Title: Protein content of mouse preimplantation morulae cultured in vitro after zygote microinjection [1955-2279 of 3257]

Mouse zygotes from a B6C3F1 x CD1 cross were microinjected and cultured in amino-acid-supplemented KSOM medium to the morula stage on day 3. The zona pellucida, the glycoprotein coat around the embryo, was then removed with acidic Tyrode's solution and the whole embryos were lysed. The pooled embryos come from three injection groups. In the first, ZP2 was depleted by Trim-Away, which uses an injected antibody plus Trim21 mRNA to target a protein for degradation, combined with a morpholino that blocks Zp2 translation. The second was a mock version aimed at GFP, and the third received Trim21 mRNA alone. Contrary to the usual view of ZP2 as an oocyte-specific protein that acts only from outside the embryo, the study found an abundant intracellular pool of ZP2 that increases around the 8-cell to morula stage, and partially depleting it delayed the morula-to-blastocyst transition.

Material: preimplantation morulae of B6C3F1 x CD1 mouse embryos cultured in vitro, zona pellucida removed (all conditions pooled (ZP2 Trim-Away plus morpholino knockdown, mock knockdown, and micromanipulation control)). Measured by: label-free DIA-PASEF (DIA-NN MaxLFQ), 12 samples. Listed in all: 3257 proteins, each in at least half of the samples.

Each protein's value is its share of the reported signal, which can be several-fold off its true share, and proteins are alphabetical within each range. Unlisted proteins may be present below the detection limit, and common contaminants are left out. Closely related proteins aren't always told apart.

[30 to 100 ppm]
gene,name
Aacs,Acetoacetyl-CoA synthetase
Abcf2,ATP-binding cassette sub-family F member 2
Abhd11,sn-1-specific diacylglycerol lipase ABHD11
Abi1,Abl interactor 1
Acad11,Acyl-CoA dehydrogenase family member 11
Acad9,"Complex I assembly factor ACAD9, mitochondrial"
Acbd5,Acyl-CoA-binding domain-containing protein 5
Acly,ATP-citrate synthase
Acsf2,"Medium-chain acyl-CoA ligase ACSF2, mitochondrial"
Acsl4,Long-chain-fatty-acid--CoA ligase 4
Adam10,Disintegrin and metalloproteinase domain-containing protein 10
Adi1,Acireductone dioxygenase
Agpat2,1-acyl-sn-glycerol-3-phosphate acyltransferase beta
Akirin2,Akirin-2
Aldh16a1,Aldehyde dehydrogenase family 16 member A1
Alg5,Dolichyl-phosphate beta-glucosyltransferase
Ankfy1,Rabankyrin-5
Anln,Anillin
Anxa8,Annexin A8
Ap1g1,AP-1 complex subunit gamma-1
Ap2a1,AP-2 complex subunit alpha-1
Ap2a2,AP-2 complex subunit alpha-2
Ap2m1,AP-2 complex subunit mu
Apoe,Apolipoprotein E
Appl1,DCC-interacting protein 13-alpha
Aqr,RNA helicase aquarius
Arfrp1,ADP-ribosylation factor-related protein 1
Asah1,Acid ceramidase
Ash2l,Set1/Ash2 histone methyltransferase complex subunit ASH2
Asz1,"Ankyrin repeat, SAM and basic leucine zipper domain-containing protein 1"
Atp5po,"ATP synthase peripheral stalk subunit OSCP, mitochondrial"
Atp6ap1,V-type proton ATPase subunit S1
Atp6ap2,Renin receptor
Atp6v0a1,V-type proton ATPase 116 kDa subunit a 1
AU018091,Expressed sequence AU018091
Baiap2,BAR/IMD domain-containing adapter protein 2
Baiap2l1,BAR/IMD domain-containing adapter protein 2-like 1
Bccip,BRCA2 and CDKN1A-interacting protein
Bnip3l,BCL2/adenovirus E1B 19 kDa protein-interacting protein 3-like
Bspry,B box and SPRY domain-containing protein
Calcoco1,Calcium-binding and coiled-coil domain-containing protein 1
Casp3,Caspase-3
Casp6,Caspase-6
Ccdc12,Coiled-coil domain-containing protein 12
Cd2ap,CD2-associated protein
Cecr2,Chromatin remodeling regulator CECR2
Celf1,CUGBP Elav-like family member 1
Cenpf,Centromere protein F
Cip2a,Protein CIP2A
Cit,Citron Rho-interacting kinase
Clcc1,Chloride channel CLIC-like protein 1
Clic1,Chloride intracellular channel protein 1
Clic3,Chloride intracellular channel protein 3
Cmc1,COX assembly mitochondrial protein homolog
Cnot9,CCR4-NOT transcription complex subunit 9
Commd3,COMM domain-containing protein 3
Commd7,COMM domain-containing protein 7
Coq9,"Ubiquinone biosynthesis protein COQ9, mitochondrial"
Coro7,Coronin-7
Cpne1,Copine-1
Cpsf1,Cleavage and polyadenylation specificity factor subunit 1
Cpsf2,Cleavage and polyadenylation specificity factor subunit 2
Creld2,Protein disulfide isomerase Creld2
Crnkl1,Crooked neck-like protein 1
Crot,Peroxisomal carnitine O-octanoyltransferase
Cstf2t,Cleavage stimulation factor subunit 2 tau variant
Ctbp2,C-terminal-binding protein 2
Ctnnd1,Catenin delta-1
Ctsl,Procathepsin L
Cwc27,Spliceosome-associated protein CWC27 homolog
Dcakd,Dephospho-CoA kinase domain-containing protein
Dcps,m7GpppX diphosphatase
Dctn1,Dynactin subunit 1
Ddx46,Probable ATP-dependent RNA helicase DDX46
Dennd10,DENN domain-containing protein 10
Dffa,DNA fragmentation factor subunit alpha
Dis3,Exosome complex exonuclease RRP44
Dmgdh,"Dimethylglycine dehydrogenase, mitochondrial"
Dnajb12,DnaJ homolog subfamily B member 12
Dnajc11,DnaJ homolog subfamily C member 11
Dpcd,Protein DPCD
Dusp12,Dual specificity protein phosphatase 12
Dync1li2,Cytoplasmic dynein 1 light intermediate chain 2
Echdc2,"Enoyl-CoA hydratase domain-containing protein 2, mitochondrial"
Eef1akmt1,EEF1A lysine methyltransferase 1
Efhd2,EF hand domain containing 2
Elac2,Zinc phosphodiesterase ELAC protein 2
Emc1,ER membrane protein complex subunit 1
Enpp3,Ectonucleotide pyrophosphatase/phosphodiesterase family member 3
Ensa,Alpha-endosulfine
Epn2,Epsin-2
Esrp2,Epithelial splicing regulatory protein 2
Exosc2,Exosome complex component RRP4
Exosc6,Exosome complex component MTR3
Ezr,Ezrin
Fam221a,Protein FAM221A
Farsa,Phenylalanine--tRNA ligase alpha subunit
Fasn,Fatty acid synthase
Fermt2,Fermitin family homolog 2
Fip1l1,Pre-mRNA 3'-end-processing factor FIP1
Fnta,Protein farnesyltransferase/geranylgeranyltransferase type-1 subunit alpha
Fntb,Protein farnesyltransferase subunit beta
Fth1,Ferritin heavy chain
Fxr1,RNA-binding protein FXR1
Gcc2,GRIP and coiled-coil domain-containing protein 2
Gch1,GTP cyclohydrolase 1
Gfpt1,Glutamine--fructose-6-phosphate aminotransferase [isomerizing] 1
Ggps1,Geranylgeranyl pyrophosphate synthase
Gid8,Glucose-induced degradation protein 8 homolog
Glmp,Glycosylated lysosomal membrane protein
Gls,"Glutaminase kidney isoform, mitochondrial"
Gna11,Guanine nucleotide-binding protein subunit alpha-11
Gnai3,Guanine nucleotide-binding protein G(i) subunit alpha-3
Golga5,Golgin subfamily A member 5
Golm1,Golgi membrane protein 1
Got1,"Aspartate aminotransferase, cytoplasmic"
Gpat3,Glycerol-3-phosphate acyltransferase 3
Gtf2b,Transcription initiation factor IIB
Gtf2e1,General transcription factor IIE subunit 1
Gtf2f2,General transcription factor IIF subunit 2
Guca1a,Guanylyl cyclase-activating protein 1
Hax1,HCLS1-associated protein X-1
Hdac2,Histone deacetylase 2
Hexb,Beta-hexosaminidase subunit beta
Hm13,Signal peptide peptidase
Hmox1,Heme oxygenase 1
Hnrnpr,Heterogeneous nuclear ribonucleoprotein Q
Hsdl2,Hydroxysteroid dehydrogenase-like protein 2
Igf2bp2,Insulin-like growth factor 2 mRNA-binding protein 2
Imp3,U3 small nucleolar ribonucleoprotein protein IMP3
Impa2,Inositol monophosphatase 2
Ireb2,Iron-responsive element-binding protein 2
Iscu,Iron-sulfur cluster assembly enzyme ISCU
Itsn2,Intersectin-2
Jmjd6,Bifunctional arginine demethylase and lysyl-hydroxylase JMJD6
Kcmf1,E3 ubiquitin-protein ligase KCMF1
Kctd10,BTB/POZ domain-containing adapter for CUL3-mediated RhoA degradation protein 3
Kgd4,Alpha-ketoglutarate dehydrogenase component 4
Kif23,Kinesin-like protein KIF23
Klc1,Kinesin light chain
Klhl18,Kelch-like protein 18
Kpna4,Importin subunit alpha-3
Kras,GTPase KRas
Kyat3,Kynurenine--oxoglutarate transaminase 3
Lactb2,Endoribonuclease LACTB2
Lancl2,LanC-like protein 2
Las1l,Ribosomal biogenesis protein LAS1L
Lclat1,Lysocardiolipin acyltransferase 1
Lgals1,Galectin-1
Lgals3,Galectin-3
Lnpk,Endoplasmic reticulum junction formation protein lunapark
Lrrc57,Leucine-rich repeat-containing protein 57
Luc7l,Putative RNA-binding protein Luc7-like 1
Luc7l2,Putative RNA-binding protein Luc7-like 2
M6pr,Cation-dependent mannose-6-phosphate receptor
Man2c1,Alpha-mannosidase 2C1
Map7,Ensconsin
Max,Protein max
Mcl1,Induced myeloid leukemia cell differentiation protein Mcl-1 homolog
Mcm5,DNA replication licensing factor MCM5
Mcmbp,Mini-chromosome maintenance complex-binding protein
Mcrip2,MAPK regulated corepressor interacting protein 2
Mfn1,Mitofusin-1
Mindy1,Ubiquitin carboxyl-terminal hydrolase MINDY-1
Mlst8,Target of rapamycin complex subunit LST8
Mmab,Corrinoid adenosyltransferase MMAB
Mms19,MMS19 nucleotide excision repair protein homolog
Mrpl13,Large ribosomal subunit protein uL13m
Mrpl50,Large ribosomal subunit protein mL50
Mrps22,Small ribosomal subunit protein mS22
Mrps35,Small ribosomal subunit protein mS35
Msra,Mitochondrial peptide methionine sulfoxide reductase
Mtx1,Metaxin-1
Mvd,Diphosphomevalonate decarboxylase
Myo5b,Unconventional myosin-Vb
Myo6,Unconventional myosin-VI
Naalad2,N-acetylated-alpha-linked acidic dipeptidase 2
Naf1,H/ACA ribonucleoprotein complex non-core subunit NAF1
Nampt,Nicotinamide phosphoribosyltransferase
Napg,Gamma-soluble NSF attachment protein
Ndufa5,NADH dehydrogenase [ubiquinone] 1 alpha subcomplex subunit 5
Ndufaf3,NADH dehydrogenase [ubiquinone] 1 alpha subcomplex assembly factor 3
Ndufaf4,NADH dehydrogenase [ubiquinone] 1 alpha subcomplex assembly factor 4
Ndufaf5,"Arginine-hydroxylase NDUFAF5, mitochondrial"
Ndufaf7,"Protein arginine methyltransferase NDUFAF7, mitochondrial"
Ndufs6,"NADH dehydrogenase [ubiquinone] iron-sulfur protein 6, mitochondrial"
Nfyb,Nuclear transcription factor Y subunit beta
Nmt1,Glycylpeptide N-tetradecanoyltransferase 1
Nol11,Nucleolar protein 11
Npc1,NPC intracellular cholesterol transporter 1
Npm3,Nucleoplasmin-3
Nqo2,Ribosyldihydronicotinamide dehydrogenase [quinone]
Nras,GTPase NRas
Nsmce1,Non-structural maintenance of chromosomes element 1 homolog
Nt5c3b,7-methylguanosine phosphate-specific 5'-nucleotidase
Ntmt1,N-terminal Xaa-Pro-Lys N-methyltransferase 1
Nubp1,Cytosolic Fe-S cluster assembly factor NUBP1
Nudt14,Uridine diphosphate glucose pyrophosphatase NUDT14
Nup133,Nuclear pore complex protein Nup133
Nup160,Nuclear pore complex protein Nup160
Nup35,Nucleoporin NUP35
Nup50,Nuclear pore complex protein Nup50
Nup58,Nucleoporin p58/p45
Nxn,Nucleoredoxin
Oga,Protein O-GlcNAcase
Optn,Optineurin
Ovgp1,Oviduct-specific glycoprotein
Pcid2,PCI domain-containing protein 2
Pcnp,PEST proteolytic signal-containing nuclear protein
Pcyox1,Prenylcysteine oxidase 1
Pcyt2,Ethanolamine-phosphate cytidylyltransferase
Pdcd2,Programmed cell death protein 2
Pde12,"2',5'-phosphodiesterase 12"
Pdk1,"[Pyruvate dehydrogenase (acetyl-transferring)] kinase isozyme 1, mitochondrial"
Pelo,Protein pelota homolog
Pex5,Peroxisomal targeting signal 1 receptor
Pfas,Phosphoribosylformylglycinamidine synthase
Pih1d1,PIH1 domain-containing protein 1
Pisd,"Phosphatidylserine decarboxylase proenzyme, mitochondrial"
Plaat3,Phospholipase A and acyltransferase 3
Plbd2,Putative phospholipase B-like 2
Plxnb2,Plexin-B2
Poldip2,Polymerase delta-interacting protein 2
Ppcs,Phosphopantothenate--cysteine ligase
Ppm1h,Protein phosphatase 1H
Ppp1cb,Serine/threonine-protein phosphatase PP1-beta catalytic subunit
Ppp1r2,Protein phosphatase inhibitor 2
Pqbp1,Polyglutamine-binding protein 1
Prkaa1,5'-AMP-activated protein kinase catalytic subunit alpha-1
Prkag1,5'-AMP-activated protein kinase subunit gamma-1
Ptgr2,Prostaglandin reductase 2
R3hdm2,R3H domain-containing protein 2
Rab20,Ras-related protein Rab-20
Rab3a,Ras-related protein Rab-3A
Rab3gap2,Rab3 GTPase-activating protein non-catalytic subunit
Rabep1,Rab GTPase-binding effector protein 1
Rabgef1,Rab5 GDP/GTP exchange factor
Rbm39,RNA-binding protein 39
Rer1,Protein RER1
Rfc2,Replication factor C subunit 2
Rnf14,E3 ubiquitin-protein ligase RNF14
Rnf40,E3 ubiquitin-protein ligase BRE1B
Rpl13a,Large ribosomal subunit protein uL13
Rpl24,Large ribosomal subunit protein eL24
Rps24,Small ribosomal subunit protein eS24
Rps5,Small ribosomal subunit protein uS7
Rrp9,U3 small nucleolar RNA-interacting protein 2
RtcA,RNA 3'-terminal phosphate cyclase
Saal1,Protein SAAL1
Sart3,"Spliceosome associated factor 3, U4/U6 recycling protein"
Satb1,DNA-binding protein SATB1
Scrn2,Secernin-2
Sec23ip,SEC23-interacting protein
Selenow,Selenoprotein W
Serpinb13,Serpin B13
Sgf29,SAGA-associated factor 29
Sh3glb1,Endophilin-B1
Shcbp1,SHC SH2 domain-binding protein 1
Sirt2,NAD-dependent protein deacetylase sirtuin-2
Ska2,SKA complex subunit 2
Slc12a2,Solute carrier family 12 member 2
Slc12a7,Solute carrier family 12 member 7
Slc16a6,Monocarboxylate transporter 7
Slc25a10,Mitochondrial dicarboxylate carrier
Slc35f2,Solute carrier family 35 member F2
Slc6a8,Sodium- and chloride-dependent creatine transporter 1
Smarcc1,SWI/SNF complex subunit SMARCC1
Snap23,Synaptosomal-associated protein 23
Snx27,Sorting nexin-27
Spc24,Kinetochore protein Spc24
Spcs2,Signal peptidase complex subunit 2
Spdl1,Protein Spindly
Sptbn1,"Spectrin beta chain, non-erythrocytic 1"
Sri,Sorcin
Srprb,Signal recognition particle receptor subunit beta
Srrm1,Serine/arginine repetitive matrix protein 1
Srrt,Serrate RNA effector molecule homolog
Srsf4,Serine/arginine-rich splicing factor 4
Stambp,STAM-binding protein
Steap3,Metalloreductase STEAP3
Stom,Stomatin
Strn3,Striatin-3
Stx2,Syntaxin-2
Stx8,Syntaxin-8
Suclg2,"Succinate--CoA ligase [GDP-forming] subunit beta, mitochondrial"
Swap70,Switch-associated protein 70
Sync,Syncoilin
Taf7,Transcription initiation factor TFIID subunit 7
Tarbp2,RISC-loading complex subunit TARBP2
Tbc1d17,TBC1 domain family member 17
Tbcc,Tubulin-specific chaperone C
Tdp2,Tyrosyl-DNA phosphodiesterase 2
Tdrp,Testis development-related protein
Tle3,Transducin-like enhancer protein 3
Tmem11,"Transmembrane protein 11, mitochondrial"
Tmem87a,Transmembrane protein 87A
Tmppe,Transmembrane protein with metallophosphoesterase domain
Tmt1a3,Thiol methyltransferase 1A3
Tnip1,TNFAIP3-interacting protein 1
Trnt1,"CCA tRNA nucleotidyltransferase 1, mitochondrial"
Tsg101,Tumor susceptibility gene 101 protein
Ttc38,Tetratricopeptide repeat protein 38
Twf2,Twinfilin-2
Ubap2,Ubiquitin-associated protein 2
Ube3a,Ubiquitin-protein ligase E3A
Ubp1,Upstream-binding protein 1
Ubr2,E3 ubiquitin-protein ligase UBR2
Usp28,Ubiquitin carboxyl-terminal hydrolase 28
Usp33,Ubiquitin carboxyl-terminal hydrolase 33
Usp47,Ubiquitin carboxyl-terminal hydrolase 47
Utp4,U3 small nucleolar RNA-associated protein 4 homolog
Vti1a,Vesicle transport through interaction with t-SNAREs homolog 1A
Washc2,WASH complex subunit 2
Wdr26,WD repeat-containing protein 26
Wdr3,WD repeat-containing protein 3
Wdr43,WD repeat-containing protein 43
Wdr47,WD repeat-containing protein 47
Xrcc5,X-ray repair cross-complementing protein 5
Zbtb8os,Protein archease
Zc3h15,Zinc finger CCCH domain-containing protein 15
Zfand5,AN1-type zinc finger protein 5
Zfand6,AN1-type zinc finger protein 6
Znf593,Zinc finger protein 593
Zng1,Zinc-regulated GTPase metalloprotein activator 1
Zw10,Centromere/kinetochore protein zw10 homolog